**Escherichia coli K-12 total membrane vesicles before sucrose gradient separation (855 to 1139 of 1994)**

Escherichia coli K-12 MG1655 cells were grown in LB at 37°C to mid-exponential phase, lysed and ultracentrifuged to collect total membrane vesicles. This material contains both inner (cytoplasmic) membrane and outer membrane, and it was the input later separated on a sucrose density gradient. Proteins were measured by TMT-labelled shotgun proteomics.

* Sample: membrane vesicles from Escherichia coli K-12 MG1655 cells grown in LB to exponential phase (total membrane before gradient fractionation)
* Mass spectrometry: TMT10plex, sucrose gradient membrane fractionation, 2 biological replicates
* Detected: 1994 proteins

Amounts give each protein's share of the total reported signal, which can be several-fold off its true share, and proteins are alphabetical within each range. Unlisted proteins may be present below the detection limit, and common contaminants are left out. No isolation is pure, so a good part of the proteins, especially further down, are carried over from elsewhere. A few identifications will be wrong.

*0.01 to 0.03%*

| symbol | description |
| --- | --- |
| aaaT | L-amino acid N-acetyltransferase AaaT |
| aaeA | p-hydroxybenzoic acid efflux pump subunit AaeA |
| aceB | Malate synthase A |
| acuI | Probable acrylyl-CoA reductase AcuI |
| aldA | Lactaldehyde dehydrogenase |
| aldB | Aldehyde dehydrogenase B |
| alx | Putative membrane-bound redox modulator Alx |
| ampH | D-alanyl-D-alanine-carboxypeptidase/endopeptidase AmpH |
| ansB | L-asparaginase 2 |
| ansP | L-asparagine permease |
| argS | Arginine--tRNA ligase |
| aroB | 3-dehydroquinate synthase |
| aroK | Shikimate kinase 1 |
| aspC | Aspartate aminotransferase |
| bamE | Outer membrane protein assembly factor BamE |
| basS | Sensor protein BasS |
| bcsE | Cyclic di-GMP binding protein BcsE |
| bepA | Beta-barrel assembly-enhancing protease |
| bfr | Bacterioferritin |
| bglX | Periplasmic beta-glucosidase |
| birA | Bifunctional ligase/repressor BirA |
| btsR | Transcriptional regulatory protein BtsR |
| btuD | Vitamin B12 import ATP-binding protein BtuD |
| cadB | Cadaverine/lysine antiporter |
| ccmF | Cytochrome c-type biogenesis protein CcmF |
| cfa | Cyclopropane-fatty-acyl-phospholipid synthase |
| clcA | H(+)/Cl(-) exchange transporter ClcA |
| cmk | Cytidylate kinase |
| cmoA | Carboxy-S-adenosyl-L-methionine synthase |
| coaBC | Coenzyme A biosynthesis bifunctional protein CoaBC |
| cobS | Adenosylcobinamide-GDP ribazoletransferase |
| cpoB | Cell division coordinator CpoB |
| cpxR | Transcriptional regulatory protein CpxR |
| cra | Catabolite repressor/activator |
| creC | Sensor protein CreC |
| crl | Sigma factor-binding protein Crl |
| csiE | Stationary phase-inducible protein CsiE |
| cspE | Cold shock-like protein CspE |
| csqR | HTH-type transcriptional repressor CsqR |
| csrA | Carbon storage regulator |
| cvrA | K(+)/H(+) antiporter NhaP2 |
| cysG | Siroheme synthase |
| cysS | Cysteine--tRNA ligase |
| cysZ | Sulfate transporter CysZ |
| dapD | 2,3,4,5-tetrahydropyridine-2,6-dicarboxylate N-succinyltransferase |
| ddlA | D-alanine--D-alanine ligase A |
| deoC | Deoxyribose-phosphate aldolase |
| deoD | Purine nucleoside phosphorylase DeoD-type |
| dgcN | Diguanylate cyclase DgcN |
| dhaL | PEP-dependent dihydroxyacetone kinase, ADP-binding subunit DhaL |
| dinF | DNA damage-inducible protein F |
| dlsT | Probable serine transporter |
| dmsB | Anaerobic dimethyl sulfoxide reductase chain B |
| dppA | Dipeptide-binding protein |
| dppB | Dipeptide transport system permease protein DppB |
| dppC | Dipeptide transport system permease protein DppC |
| dsbA | Thiol:disulfide interchange protein DsbA |
| dtpB | Dipeptide and tripeptide permease B |
| ecnA | Entericidin A |
| erfK | Probable L,D-transpeptidase ErfK/SrfK |
| fabF | 3-oxoacyl-[acyl-carrier-protein] synthase 2 |
| fabH | Beta-ketoacyl-[acyl-carrier-protein] synthase III |
| fabY | Probable acyltransferase FabY |
| fadB | Fatty acid oxidation complex subunit alpha |
| fadR | Fatty acid metabolism regulator protein |
| fdnI | Formate dehydrogenase, nitrate-inducible, cytochrome b556(Fdn) subunit |
| fdoI | Formate dehydrogenase, cytochrome b556(fdo) subunit |
| fecE | Fe(3+) dicitrate transport ATP-binding protein FecE |
| fetB | Probable iron export permease protein FetB |
| fhuE | Hydroxamate siderophore receptor FhuE |
| fieF | Cation-efflux pump FieF |
| flgH | Flagellar L-ring protein |
| fliG | Flagellar motor switch protein FliG |
| fliM | Flagellar motor switch protein FliM |
| fliP | Flagellar biosynthetic protein FliP |
| flk | Flagellar regulator flk |
| frdD | Fumarate reductase subunit D |
| fre | NAD(P)H-flavin reductase |
| frr | Ribosome-recycling factor |
| frsA | Esterase FrsA |
| gcvP | Glycine dehydrogenase (decarboxylating) |
| gfcD | Uncharacterized lipoprotein GfcD |
| gfcE | Putative polysaccharide export protein GfcE |
| glgP | Glycogen phosphorylase |
| glmU | Bifunctional protein GlmU |
| glnL | Sensory histidine kinase/phosphatase NtrB |
| glpB | Anaerobic glycerol-3-phosphate dehydrogenase subunit B |
| glpQ | Glycerophosphodiester phosphodiesterase, periplasmic |
| glyA | Serine hydroxymethyltransferase |
| gntP | High-affinity gluconate transporter |
| gntU | Low-affinity gluconate transporter |
| gpmA | 2,3-bisphosphoglycerate-dependent phosphoglycerate mutase |
| guaC | GMP reductase |
| hda | DnaA regulatory inactivator Hda |
| hemW | Heme chaperone HemW |
| hexR | HTH-type transcriptional regulator HexR |
| hfq | RNA-binding protein Hfq |
| hisB | Histidine biosynthesis bifunctional protein HisB |
| hisG | ATP phosphoribosyltransferase |
| holB | DNA polymerase III subunit delta' |
| hpt | Hypoxanthine phosphoribosyltransferase |
| hupA | DNA-binding protein HU-alpha |
| hupB | DNA-binding protein HU-beta |
| hyaB | Hydrogenase-1 large chain |
| hybB | Probable Ni/Fe-hydrogenase 2 b-type cytochrome subunit |
| hypB | Hydrogenase maturation factor HypB |
| ihfA | Integration host factor subunit alpha |
| ilvA | L-threonine dehydratase biosynthetic IlvA |
| infA | Translation initiation factor IF-1 |
| insH1 | Transposase InsH for insertion sequence element IS5A |
| intA | Prophage integrase IntA |
| ispH | 4-hydroxy-3-methylbut-2-enyl diphosphate reductase |
| ivy | Inhibitor of vertebrate lysozyme |
| kdgK | 2-dehydro-3-deoxygluconokinase |
| kdgR | HTH-type transcriptional regulator KdgR |
| kdsA | 2-dehydro-3-deoxyphosphooctonate aldolase |
| kefB | Glutathione-regulated potassium-efflux system protein KefB |
| lgt | Phosphatidylglycerol--prolipoprotein diacylglyceryl transferase |
| lptM | LPS-assembly lipoprotein LptM |
| lpxB | Lipid-A-disaccharide synthase |
| lpxC | UDP-3-O-acyl-N-acetylglucosamine deacetylase |
| lysP | Lysine-specific permease LysP |
| maeA | NAD-dependent malic enzyme |
| malQ | 4-alpha-glucanotransferase |
| map | Methionine aminopeptidase |
| mdtC | Multidrug resistance protein MdtC |
| menA | 1,4-dihydroxy-2-naphthoate octaprenyltransferase |
| metH | Methionine synthase |
| metI | D-methionine transport system permease protein MetI |
| minE | Cell division topological specificity factor |
| mlaC | Intermembrane phospholipid transport system binding protein MlaC |
| moaA | GTP 3',8-cyclase |
| moaB | Molybdenum cofactor biosynthesis protein B |
| modF | ABC transporter ATP-binding protein ModF |
| mprA | Transcriptional repressor MprA |
| mtgA | Biosynthetic peptidoglycan transglycosylase |
| murE | UDP-N-acetylmuramoyl-L-alanyl-D-glutamate--2,6-diaminopimelate ligase |
| murP | PTS system N-acetylmuramic acid-specific EIIBC component |
| mutL | DNA mismatch repair protein MutL |
| nadC | Nicotinate-nucleotide pyrophosphorylase [carboxylating] |
| nadR | Trifunctional NAD biosynthesis/regulator protein NadR |
| narK | Nitrate/nitrite antiporter NarK |
| narL | Nitrate/nitrite response regulator protein NarL |
| nhaA | Na(+)/H(+) antiporter NhaA |
| nikB | Nickel transport system permease protein NikB |
| nlpC | Probable endopeptidase NlpC |
| nrfA | Cytochrome c-552 |
| nuoE | NADH-quinone oxidoreductase subunit E |
| nuoJ | NADH-quinone oxidoreductase subunit J |
| nuoK | NADH-quinone oxidoreductase subunit K |
| nuoM | NADH-quinone oxidoreductase subunit M |
| nuoN | NADH-quinone oxidoreductase subunit N |
| panC | Pantothenate synthetase |
| panF | Sodium/pantothenate symporter |
| pbpG | D-alanyl-D-alanine endopeptidase |
| pckA | Phosphoenolpyruvate carboxykinase (ATP) |
| pdeB | Probable cyclic di-GMP phosphodiesterase PdeB |
| pdeC | Probable cyclic di-GMP phosphodiesterase PdeC |
| pdxH | Pyridoxine/pyridoxamine 5'-phosphate oxidase |
| pepN | Aminopeptidase N |
| pfkA | ATP-dependent 6-phosphofructokinase isozyme 1 |
| pgm | Phosphoglucomutase |
| pgpC | Phosphatidylglycerophosphatase C |
| pheS | Phenylalanine--tRNA ligase alpha subunit |
| pliG | Inhibitor of g-type lysozyme |
| plsX | Phosphate acyltransferase |
| poxB | Pyruvate dehydrogenase [ubiquinone] |
| ppiB | Peptidyl-prolyl cis-trans isomerase B |
| ppk | Polyphosphate kinase |
| ppsR | Phosphoenolpyruvate synthase regulatory protein |
| pqiC | Intermembrane transport lipoprotein PqiC |
| pspB | Phage shock protein B |
| pstS | Phosphate-binding protein PstS |
| pth | Peptidyl-tRNA hydrolase |
| purC | Phosphoribosylaminoimidazole-succinocarboxamide synthase |
| purL | Phosphoribosylformylglycinamidine synthase |
| pykF | Pyruvate kinase I |
| queA | S-adenosylmethionine:tRNA ribosyltransferase-isomerase |
| rapZ | RNase adapter protein RapZ |
| rarA | Replication-associated recombination protein A |
| ratA | Ribosome association toxin RatA |
| rbsC | Ribose import permease protein RbsC |
| rfbB | dTDP-glucose 4,6-dehydratase 1 |
| rfbD | dTDP-4-dehydrorhamnose reductase |
| rimJ | [Ribosomal protein uS5]-alanine N-acetyltransferase |
| rlhA | 23S rRNA 5-hydroxycytidine C2501 synthase |
| rlmE | Ribosomal RNA large subunit methyltransferase E |
| rlmG | Ribosomal RNA large subunit methyltransferase G |
| rnpA | Ribonuclease P protein component |
| rob | Right origin-binding protein |
| rpmF | Large ribosomal subunit protein bL32 |
| rsmA | Ribosomal RNA small subunit methyltransferase A |
| rsmG | Ribosomal RNA small subunit methyltransferase G |
| rsmH | Ribosomal RNA small subunit methyltransferase H |
| rstA | Transcriptional regulatory protein RstA |
| rsxG | Ion-translocating oxidoreductase complex subunit G |
| ruvB | Holliday junction branch migration complex subunit RuvB |
| sapB | Putrescine export system permease protein SapB |
| sapC | Putrescine export system permease protein SapC |
| sbcC | Nuclease SbcCD subunit C |
| sbmA | Peptide antibiotic transporter SbmA |
| selB | Selenocysteine-specific elongation factor |
| serB | Phosphoserine phosphatase |
| srkA | Stress response kinase A |
| tcyL | L-cystine transport system permease protein TcyL |
| tdcA | HTH-type transcriptional regulator TdcA |
| tdcG | L-serine dehydratase TdcG |
| tdh | L-threonine 3-dehydrogenase |
| tehB | Tellurite methyltransferase |
| thiQ | Thiamine import ATP-binding protein ThiQ |
| thrC | Threonine synthase |
| thyA | Thymidylate synthase |
| tktA | Transketolase 1 |
| tmk | Thymidylate kinase |
| tnaB | Low affinity tryptophan permease |
| treC | Trehalose-6-phosphate hydrolase |
| trxA | Thioredoxin 1 |
| tsaB | tRNA threonylcarbamoyladenosine biosynthesis protein TsaB |
| ubiK | Ubiquinone biosynthesis accessory factor UbiK |
| udk | Uridine kinase |
| udp | Uridine phosphorylase |
| ugpC | sn-glycerol-3-phosphate import ATP-binding protein UgpC |
| uppP | Undecaprenyl-diphosphatase |
| uraA | Uracil permease |
| uspG | Universal stress protein UP12 |
| uvrD | DNA helicase II |
| viaA | Regulatory protein ViaA |
| waaF | Lipopolysaccharide heptosyltransferase 2 |
| wrbA | NAD(P)H dehydrogenase (quinone) |
| xseB | Exodeoxyribonuclease 7 small subunit |
| yafT | Uncharacterized lipoprotein YafT |
| yagU | Inner membrane protein YagU |
| yajO | 1-deoxyxylulose-5-phosphate synthase YajO |
| ybaK | Cys-tRNA(Pro)/Cys-tRNA(Cys) deacylase YbaK |
| ybaT | Inner membrane transport protein YbaT |
| ybbP | Uncharacterized ABC transporter permease YbbP |
| ybfA | Uncharacterized protein YbfA |
| ybhK | Putative gluconeogenesis factor |
| ybiO | Moderate conductance mechanosensitive channel YbiO |
| ybjQ | UPF0145 protein YbjQ |
| ybjS | Uncharacterized protein YbjS |
| ycaM | Inner membrane transporter YcaM |
| yccF | Inner membrane protein YccF |
| ycfP | UPF0227 protein YcfP |
| ychO | Uncharacterized protein YchO |
| yciC | UPF0259 membrane protein YciC |
| yciO | Uncharacterized protein YciO |
| ycjX | Ras-like GTPase YcjX |
| ydeN | Uncharacterized sulfatase YdeN |
| ydjY | Uncharacterized protein YdjY |
| yebO | Uncharacterized protein YebO |
| yedE | Probable transporter YedE |
| yedS | Putative outer membrane protein YedS |
| yeeA | Inner membrane protein YeeA |
| yegR | Uncharacterized protein YegR |
| yeiH | UPF0324 inner membrane protein YeiH |
| yeiR | Zinc chaperone YeiR |
| yeiS | Uncharacterized protein YeiS |
| yejB | Inner membrane ABC transporter permease protein YejB |
| yejK | Nucleoid-associated protein YejK |
| yfaY | NMN amidohydrolase-like protein YfaY |
| yfbS | Uncharacterized transporter YfbS |
| yfbV | UPF0208 membrane protein YfbV |
| yfcC | Putative basic amino acid antiporter YfcC |
| yfiB | Putative lipoprotein YfiB |
| ygaP | Thiosulfate sulfurtransferase YgaP |
| ygdI | Uncharacterized lipoprotein YgdI |
| ygiF | Inorganic triphosphatase |
| ygjP | UTP pyrophosphatase |
| yhaH | Inner membrane protein YhaH |
| yhgE | Uncharacterized protein YhgE |
| yidQ | Uncharacterized protein YidQ |
| yigA | Uncharacterized protein YigA |
| yjcH | Inner membrane protein YjcH |
| yjiA | Zinc chaperone YjiA |
| yjjX | Inosine/xanthosine triphosphatase |
| ykgG | Uncharacterized protein YkgG |
| ylaC | Inner membrane protein YlaC |
| ynaI | Low conductance mechanosensitive channel YnaI |
| ynfC | UPF0257 lipoprotein YnfC |
| ynhG | Probable L,D-transpeptidase YnhG |
| yobH | Uncharacterized protein YobH |
| yrbL | Uncharacterized protein YrbL |
| ytjB | Probable inner membrane protein Smp |
| zraS | Sensor histidine kinase ZraS |